folE2, GTP cyclohydrolase FolE2, Bacillus subtilis

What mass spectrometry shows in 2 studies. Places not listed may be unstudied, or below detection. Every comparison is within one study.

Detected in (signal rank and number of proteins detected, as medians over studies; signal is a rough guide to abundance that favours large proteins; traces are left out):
  spores  #890 of 1300 (1 study)

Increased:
  20 h vs 8 h of biofilm growth, in pellicle biofilm of Bacillus subtilis NCIB 3610: 220x (n=3)
  32 h vs 8 h of biofilm growth, in pellicle biofilm of Bacillus subtilis NCIB 3610: 210x (n=3)